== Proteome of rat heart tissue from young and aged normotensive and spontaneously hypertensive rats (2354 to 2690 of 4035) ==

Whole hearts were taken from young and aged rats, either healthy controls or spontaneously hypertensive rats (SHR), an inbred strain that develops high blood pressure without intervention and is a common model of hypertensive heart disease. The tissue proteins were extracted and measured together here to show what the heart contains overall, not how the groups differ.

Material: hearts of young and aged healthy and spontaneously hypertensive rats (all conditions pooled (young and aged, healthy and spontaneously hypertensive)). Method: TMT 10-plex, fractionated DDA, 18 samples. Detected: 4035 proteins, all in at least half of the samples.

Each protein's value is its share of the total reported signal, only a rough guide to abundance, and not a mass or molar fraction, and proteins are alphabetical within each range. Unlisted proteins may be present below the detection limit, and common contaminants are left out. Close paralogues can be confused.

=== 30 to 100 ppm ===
* Abcd1 ATP-binding cassette sub-family D member 1
* Acbd3 Golgi resident protein GCP60
* Adamtsl4 ADAMTS-like protein 4
* Adcy5 Adenylate cyclase type 5
* Adh1 Alcohol dehydrogenase 1
* Akap12 A-kinase anchor protein 12
* Akap13 A-kinase anchor protein 13
* Alas1 5-aminolevulinate synthase, non-specific, mitochondrial
* Aldh3a1 Aldehyde dehydrogenase, dimeric NADP-preferring
* Aox3 Aldehyde oxidase 3
* Atp5mc1 ATP synthase F(0) complex subunit C1, mitochondrial
* B2m Beta-2-microglobulin
* Bag5 BAG family molecular chaperone regulator 5
* Bnip1 Vesicle transport protein SEC20
* Ca3 Carbonic anhydrase 3
* Ca4 Carbonic anhydrase 4
* Cacna2d2 Voltage-dependent calcium channel subunit alpha-2/delta-2
* Carm1 Histone-arginine methyltransferase CARM1
* Cd48 CD48 antigen
* Cd9 CD9 antigen
* Cdc37l1 Hsp90 co-chaperone Cdc37-like 1
* Clic5 Chloride intracellular channel protein 5
* Coro1a Coronin-1A
* Cox6a1 Cytochrome c oxidase subunit 6A1, mitochondrial
* Cpb2 Carboxypeptidase B2
* Cpd Carboxypeptidase D
* Cps1 Carbamoyl-phosphate synthase [ammonia], mitochondrial
* Cpt1b Carnitine O-palmitoyltransferase 1, muscle isoform
* Crp C-reactive protein
* Csrp2 Cysteine and glycine-rich protein 2
* Cyth1 Cytohesin-1
* Dcakd Dephospho-CoA kinase domain-containing protein
* Dcps m7GpppX diphosphatase
* Dhodh Dihydroorotate dehydrogenase (quinone), mitochondrial
* Dnph1 5-hydroxymethyl-dUMP N-hydrolase
* Edc4 Enhancer of mRNA-decapping protein 4
* Edf1 Endothelial differentiation-related factor 1
* Eif2d Eukaryotic translation initiation factor 2D
* Eloc Elongin-C
* Emc8 ER membrane protein complex subunit 8
* Eno2 Gamma-enolase
* Enpp3 Ectonucleotide pyrophosphatase/phosphodiesterase family member 3
* Exoc5 Exocyst complex component 5
* Fabp1 Fatty acid-binding protein, liver
* Fmc1 Protein FMC1 homolog
* Gadd45gip1 Large ribosomal subunit protein mL64
* Galk2 N-acetylgalactosamine kinase
* Galt Galactose-1-phosphate uridylyltransferase
* Gclm Glutamate--cysteine ligase regulatory subunit
* Gfer FAD-linked sulfhydryl oxidase ALR
* Ggt5 Glutathione hydrolase 5 proenzyme
* Gnb1 Guanine nucleotide-binding protein G(I)/G(S)/G(T) subunit beta-1
* Gng5 Guanine nucleotide-binding protein G(I)/G(S)/G(O) subunit gamma-5
* Habp4 Intracellular hyaluronan-binding protein 4
* Herc4 Probable E3 ubiquitin-protein ligase HERC4
* Hsd17b11 Estradiol 17-beta-dehydrogenase 11
* Hsdl1 Inactive hydroxysteroid dehydrogenase-like protein 1
* Isca1 Iron-sulfur cluster assembly 1 homolog, mitochondrial
* Itpa Inosine triphosphate pyrophosphatase
* Kcnj11 ATP-sensitive inward rectifier potassium channel 11
* Lamtor3 Ragulator complex protein LAMTOR3
* Lgals3 Galectin-3
* Lpcat3 Lysophospholipid acyltransferase 5
* Lrrc39 Leucine-rich repeat-containing protein 39
* Map1lc3a Microtubule-associated protein 1 light chain 3 alpha
* Mat2a S-adenosylmethionine synthase isoform type-2
* Mecp2 Methyl-CpG-binding protein 2
* Mief1 Mitochondrial dynamics protein MID51
* Mrpl24 Large ribosomal subunit protein uL24m
* Mrpl46 Large ribosomal subunit protein mL46
* Mrpl9 Large ribosomal subunit protein bL9m
* Mrps7 Small ribosomal subunit protein uS7m
* Mt-co1 Cytochrome c oxidase subunit 1
* Mt-cyb Cytochrome b
* Mt2 Metallothionein-2
* Mtpn Myotrophin
* Myh4 Myosin-4
* Ncln BOS complex subunit NCLN
* Nde1 Nuclear distribution protein nudE homolog 1
* Niban2 Protein Niban 2
* Nol3 Nucleolar protein 3
* Nos3 Nitric oxide synthase 3
* NP_001006998.1 sphingomyelin phosphodiesterase
* NP_001007695.1 interferon-induced protein with tetratricopeptide repeats 3
* NP_001008315.1 probable E3 ubiquitin-protein ligase makorin-2
* NP_001008827.1 RT1 class Ia, locus A1 precursor
* NP_001013080.1 thrombospondin-1 precursor
* NP_001013254.1 ribonucleoside-diphosphate reductase large subunit
* NP_001014209.1 lanC-like protein 2
* NP_001020795.1 non-histone chromosomal protein HMG-17
* NP_001025194.1 dual specificity mitogen-activated protein kinase kinase 4
* NP_001030169.1 nuclear receptor-binding protein
* NP_001037756.1 splicing factor U2AF 35 kDa subunit
* NP_001041326.1 serine/threonine-protein kinase N3
* NP_001093955.1 myosin-8
* NP_001094019.1 28S ribosomal protein S9, mitochondrial
* NP_001094303.1 mitochondrial carrier homolog 1
* NP_001099307.1 eukaryotic translation initiation factor 1
* NP_001099394.1 coiled-coil-helix-coiled-coil-helix domain-containing protein 2
* NP_001099475.1 glucosamine-6-phosphate isomerase 2
* NP_001099508.1 importin-4
* NP_001099586.1 39S ribosomal protein L32, mitochondrial precursor
* NP_001099630.1 trafficking protein particle complex 8
* NP_001099752.1 39S ribosomal protein L48, mitochondrial
* NP_001099868.1 calcium uniporter protein, mitochondrial precursor
* NP_001100017.1 protein FAM210B
* NP_001100069.1 serine protease HTRA2, mitochondrial
* NP_001100071.1 bolA-like protein 3
* NP_001100081.1 U6 snRNA-associated Sm-like protein LSm3
* NP_001100279.1 vacuolar protein sorting-associated protein 26B
* NP_001100547.2 ketosamine-3-kinase
* NP_001100650.1 importin-9
* NP_001100683.1 ubiquitin-like modifier-activating enzyme 6
* NP_001100684.1 SLAIN motif-containing protein 2
* NP_001100889.1 SWI/SNF-related matrix-associated actin-dependent regulator of chromatin subfamily A member 5
* NP_001101037.1 39S ribosomal protein L21, mitochondrial
* NP_001101150.1 myeloid leukemia factor 1
* NP_001101446.1 cytosolic 5'-nucleotidase 1A
* NP_001101501.1 trans-3-hydroxy-L-proline dehydratase
* NP_001101599.1 uncharacterized protein C19orf52 homolog
* NP_001101766.1 migration and invasion enhancer 1
* NP_001101780.1 centrosomal protein of 131 kDa
* NP_001102025.1 lipopolysaccharide-responsive and beige-like anchor protein
* NP_001102027.1 protein S100-A16
* NP_001102043.1 rab-like protein 6
* NP_001102155.1 serine/arginine-rich splicing factor 4
* NP_001102173.1 ribokinase
* NP_001102268.2 ras-associated and pleckstrin homology domains-containing protein 1
* NP_001102618.1 28S ribosomal protein S11, mitochondrial
* NP_001102981.1 haloacid dehalogenase-like hydrolase domain-containing protein 3
* NP_001102988.1 28S ribosomal protein S16, mitochondrial
* NP_001108511.1 AP-3 complex subunit sigma-2
* NP_001121660.1 protein FAM185A
* NP_001124015.1 ribonucleoside-diphosphate reductase subunit M2 B
* NP_001127971.2 regulatory-associated protein of mTOR
* NP_001128045.1 cancer-related nucleoside-triphosphatase
* NP_001128629.1 myosin heavy chain IIa
* NP_001129239.1 guanine nucleotide-binding protein G(I)/G(S)/G(O) subunit gamma-T2
* NP_001129291.1 pyridoxal phosphate phosphatase
* NP_001161137.1 ATP-dependent RNA helicase DDX3Y
* NP_001162055.1 mitochondrial inner membrane protein OXA1L
* NP_001166810.1 SH3 domain-binding glutamic acid-rich-like protein
* NP_001171954.1 iron-sulfur protein NUBPL precursor
* NP_001178496.1 Golgi integral membrane protein 4
* NP_001178530.1 signal peptidase complex subunit 2
* NP_001182405.1 protein BRICK1
* NP_001258312.1 acyl-coenzyme A thioesterase 11
* NP_001292914.1 oxidoreductase-like domain-containing protein 1
* NP_001292924.1 paralemmin-2
* NP_036903.2 lysozyme C-1 precursor
* NP_072148.2 phosphorylase b kinase regulatory subunit alpha, skeletal muscle isoform
* NP_114011.1 wolframin
* NP_445818.1 ras-related protein Rab-6A
* NP_445872.1 BCL2/adenovirus E1B 19 kDa protein-interacting protein 3
* NP_445913.1 centrin-1
* NP_445959.1 nucleoside diphosphate kinase 3 precursor
* NP_446155.1 dual specificity mitogen-activated protein kinase kinase 6
* NP_446183.2 netrin-1 precursor
* NP_571977.1 cyclin-dependent kinase 4 inhibitor C
* NP_579821.1 protein numb homolog
* NP_690920.1 FAS-associated death domain protein
* NP_775141.2 epididymal secretory protein E1 precursor
* Nras GTPase NRas
* Nucb2 Nucleobindin-2
* Nudt18 8-oxo-dGDP phosphatase NUDT18
* Nudt9 ADP-ribose pyrophosphatase, mitochondrial
* Ostf1 Osteoclast-stimulating factor 1
* Pdap1 28 kDa heat- and acid-stable phosphoprotein
* Pfkfb2 6-phosphofructo-2-kinase/fructose-2,6-bisphosphatase 2
* Pfn2 Profilin-2
* Pitpnb Phosphatidylinositol transfer protein beta isoform
* Plcg1 1-phosphatidylinositol 4,5-bisphosphate phosphodiesterase gamma-1
* Pon1 Serum paraoxonase/arylesterase 1
* Ppm1k Protein phosphatase Mn(2+)-dependent 1K
* Ppme1 Protein phosphatase methylesterase 1
* Ppp1r2 Protein phosphatase inhibitor 2
* Ppp2r2d Serine/threonine-protein phosphatase 2A 55 kDa regulatory subunit B delta isoform
* Ppp3r1 Calcineurin subunit B type 1
* Prkaa1 5'-AMP-activated protein kinase catalytic subunit alpha-1
* Prkcd Protein kinase C delta type
* Prrc1 Protein PRRC1
* Psmb9 Proteasome subunit beta type-9
* Puf60 Poly(U)-binding-splicing factor PUF60
* Rab3gap2 Rab3 GTPase-activating protein non-catalytic subunit
* Rab6a Ras-related protein Rab-6A
* Rbbp9 Serine hydrolase RBBP9
* Rbm20 RNA-binding protein 20
* Reep6 Receptor expression-enhancing protein 6
* Rhob Rho-related GTP-binding protein RhoB
* Rnf114 E3 ubiquitin-protein ligase RNF114
* Rpl36 Large ribosomal subunit protein eL36
* Rps21 Small ribosomal subunit protein eS21
* Rps23 Small ribosomal subunit protein uS12
* Sae1 SUMO-activating enzyme subunit 1
* Scn5a Sodium channel protein type 5 subunit alpha
* Scrn2 Secernin-2
* Serpind1 Heparin cofactor 2
* Serping1 Plasma protease C1 inhibitor
* Sh3bgrl3 SH3 domain-binding glutamic acid-rich-like protein 3
* Slc12a4 Solute carrier family 12 member 4
* Slc25a10 Mitochondrial dicarboxylate carrier
* Slc2a4 Solute carrier family 2, facilitated glucose transporter member 4
* Slc4a3 Anion exchange protein 3
* Smim20 Small integral membrane protein 20
* Smu1 WD40 repeat-containing protein SMU1
* Smyd2 N-lysine methyltransferase SMYD2
* Snrpn Small nuclear ribonucleoprotein-associated protein N
* Ssr4 Translocon-associated protein subunit delta
* Sts Steryl-sulfatase
* Tcea1 Transcription elongation factor A protein 1
* Thtpa Thiamine-triphosphatase
* Timm8b Mitochondrial import inner membrane translocase subunit Tim8 B
* Tiprl TIP41-like protein
* Tkfc Triokinase/FMN cyclase
* Tmem120a Transmembrane protein 120A
* Tmem126a Transmembrane protein 126A
* Tmem126b Complex I assembly factor TMEM126B, mitochondrial
* Tomm22 Mitochondrial import receptor subunit TOM22 homolog
* Txn2 Thioredoxin, mitochondrial
* Ube2i SUMO-conjugating enzyme UBC9
* Ubl4a Ubiquitin-like protein 4A
* Usp15 Ubiquitin carboxyl-terminal hydrolase 15
* XP_001076462.2 NADH dehydrogenase [ubiquinone] 1 alpha subcomplex subunit 3
* XP_002728851.1 bolA-like protein 2
* XP_003749090.1 kinesin light chain 2
* XP_003749684.1 prefoldin subunit 4 isoform X1
* XP_003749940.1 coiled-coil-helix-coiled-coil-helix domain-containing protein 7 isoform X1
* XP_003750078.4 40S ribosomal protein S14 isoform X1
* XP_006227801.1 tumor protein D53 isoform X1
* XP_006228713.1 28S ribosomal protein S12, mitochondrial isoform X1
* XP_006229164.1 U1 small nuclear ribonucleoprotein 70 kDa isoform X1
* XP_006229662.1 tafazzin isoform X1
* XP_006229677.1 N-acylglucosamine 2-epimerase isoform X1
* XP_006229707.1 prefoldin subunit 3 isoform X1
* XP_006230407.1 syntaxin-4 isoform X1
* XP_006230836.1 coronin-1B isoform X1
* XP_006230874.1 atlastin-3 isoform X1
* XP_006231069.1 echinoderm microtubule-associated protein-like 3 isoform X1
* XP_006231141.1 vacuolar protein sorting-associated protein 37C isoform X1
* XP_006231475.1 transmembrane 9 superfamily member 3 isoform X1
* XP_006231565.1 nuclear factor NF-kappa-B p100 subunit isoform X1
* XP_006232674.1 metaxin-1 isoform X2
* XP_006232686.1 interleukin enhancer-binding factor 2 isoform X1
* XP_006233983.1 far upstream element-binding protein 3 isoform X1
* XP_006234700.1 methylthioribulose-1-phosphate dehydratase isoform X1
* XP_006234842.1 leucine-rich repeat-containing protein 57 isoform X3
* XP_006235767.1 ras-related protein Rab-22A isoform X2
* XP_006237221.1 voltage-dependent L-type calcium channel subunit alpha-1C isoform X1
* XP_006237286.1 ELKS/Rab6-interacting/CAST family member 1 isoform X1
* XP_006237457.1 chromodomain-helicase-DNA-binding protein 4 isoform X1
* XP_006237591.1 heme-binding protein 1 isoform X1
* XP_006237864.1 V-type proton ATPase subunit H isoform X1
* XP_006238489.1 dedicator of cytokinesis protein 7 isoform X1
* XP_006238572.1 protein mago nashi homolog isoform X1
* XP_006239039.1 tubulointerstitial nephritis antigen-like isoform X1
* XP_006239964.1 neuroblastoma-amplified sequence isoform X1
* XP_006241356.1 plasma membrane calcium-transporting ATPase 1 isoform X1
* XP_006241404.1 nucleosome assembly protein 1-like 1 isoform X1
* XP_006241435.1 cleavage and polyadenylation specificity factor subunit 6 isoform X1
* XP_006241458.1 N-acetylglucosamine-6-sulfatase isoform X1
* XP_006242105.1 MICAL-like protein 1 isoform X1
* XP_006243063.1 oligoribonuclease, mitochondrial isoform X1
* XP_006245292.1 A-kinase anchor protein SPHKAP isoform X1
* XP_006245521.1 leucine-rich repeat flightless-interacting protein 1 isoform X21
* XP_006247962.1 WD repeat domain phosphoinositide-interacting protein 3 isoform X1
* XP_006247970.1 hepatocyte growth factor-regulated tyrosine kinase substrate isoform X1
* XP_006248303.1 PEST proteolytic signal-containing nuclear protein isoform X4
* XP_006249063.1 N-acetylserotonin O-methyltransferase-like protein isoform X1
* XP_006249065.1 zinc-alpha-2-glycoprotein isoform X1
* XP_006249326.1 28S ribosomal protein S17, mitochondrial isoform X1
* XP_006249563.1 squamous cell carcinoma antigen recognized by T-cells 3 isoform X1
* XP_006250243.1 capZ-interacting protein isoform X1
* XP_006250785.1 protein Shroom3 isoform X1
* XP_006250833.1 mitochondrial inner membrane protein COX18 isoform X1
* XP_006250960.1 SLAIN motif-containing protein 2 isoform X1
* XP_006252189.1 importin subunit alpha-4 isoform X1
* XP_006252929.1 coiled-coil domain-containing protein 124 isoform X1
* XP_006253242.1 microtubule-associated tumor suppressor 1 homolog isoform X1
* XP_006253523.2 probable cysteine--tRNA ligase, mitochondrial isoform X2
* XP_006254559.1 myc box-dependent-interacting protein 1 isoform X2
* XP_006255234.1 carboxylesterase 1C isoform X1
* XP_006255338.1 UV excision repair protein RAD23 homolog A isoform X1
* XP_006256294.1 coiled-coil domain-containing protein 167 isoform X1
* XP_006256458.1 heterogeneous nuclear ribonucleoprotein H3-like isoform X1
* XP_006256513.1 GTP-binding protein SAR1a isoform X1
* XP_006256781.1 WD repeat-containing protein 13 isoform X1
* XP_006256821.1 histone deacetylase 6
* XP_008756894.1 HD domain-containing protein 2 isoform X1
* XP_008758087.1 short/branched chain specific acyl-CoA dehydrogenase, mitochondrial isoform X1
* XP_008759312.1 60S ribosomal export protein NMD3 isoform X1
* XP_008759568.2 LOW QUALITY PROTEIN: histone H3
* XP_008760552.1 minor histocompatibility antigen H13 isoform X3
* XP_008760737.1 E3 ubiquitin-protein ligase RNF114 isoform X1
* XP_008760907.1 A-kinase anchor protein 9 isoform X1
* XP_008761017.1 nuclear pore complex protein Nup205 isoform X1
* XP_008761306.1 39S ribosomal protein L53, mitochondrial
* XP_008762280.1 nuclease-sensitive element-binding protein 1 isoform X1
* XP_008762979.1 serine/threonine-protein kinase Nek9 isoform X1
* XP_008763070.1 enhancer of rudimentary homolog isoform X2
* XP_008763997.1 serine hydrolase-like protein 2 isoform X1
* XP_008764759.1 E3 ubiquitin-protein ligase ARIH2 isoform X1
* XP_008765054.1 adhesion G protein-coupled receptor F5 isoform X1
* XP_008765869.1 alanine--glyoxylate aminotransferase 2-like 2 isoform X1
* XP_008766845.2 28S ribosomal protein S6, mitochondrial isoform X1
* XP_008767076.1 protein phosphatase 1F isoform X1
* XP_008767678.1 coiled-coil domain-containing protein 93 isoform X1
* XP_008767860.2 ras GTPase-activating protein nGAP isoform X1
* XP_008769578.2 ankyrin-1 isoform X1
* XP_008770827.1 polypeptide N-acetylgalactosaminyltransferase 2 isoform X1
* XP_008770831.1 ubiquitin carboxyl-terminal hydrolase 10 isoform X1
* XP_008771873.1 rho guanine nucleotide exchange factor 6 isoform X1
* XP_017444299.1 gamma-adducin isoform X3
* XP_017445096.1 glycogen synthase kinase-3 alpha isoform X1
* XP_017445943.1 probable threonine--tRNA ligase 2, cytoplasmic
* XP_017447491.1 band 4.1-like protein 1 isoform X1
* XP_017447659.1 182 kDa tankyrase-1-binding protein
* XP_017448783.1 eukaryotic translation initiation factor 4 gamma 3 isoform X1
* XP_017449709.1 syntaxin-binding protein 6 isoform X1
* XP_017449713.1 sorting nexin-6 isoform X1
* XP_017450495.1 poly(rC)-binding protein 2 isoform X3
* XP_017450819.1 disco-interacting protein 2 homolog B isoform X2
* XP_017452607.1 septin-4 isoform X1
* XP_017452620.1 phosphoethanolamine/phosphocholine phosphatase isoform X1
* XP_017453608.1 target of Nesh-SH3 isoform X1
* XP_017454011.1 ataxin-2 isoform X2
* XP_017455407.1 LOW QUALITY PROTEIN: TBC1 domain family member 4 isoform X1
* XP_017455843.1 palladin isoform X1
* XP_017455882.1 DCN1-like protein 2 isoform X3
* XP_017456523.1 microtubule-associated protein RP/EB family member 2 isoform X1, partial
* XP_017457386.1 xaa-Pro aminopeptidase 2 isoform X1
* XP_017457580.1 serine/threonine-protein kinase 26 isoform X1
* XP_345562.4 transcription factor BTF3 homolog 4 isoform X1
* XP_573060.3 39S ribosomal protein L28, mitochondrial
* XP_575783.3 thiosulfate sulfurtransferase/rhodanese-like domain-containing protein 3
* XP_576697.3 myeloid-derived growth factor isoform X1
* Zfp36l1 mRNA decay activator protein ZFP36L1
* Zw10 Centromere/kinetochore protein zw10 homolog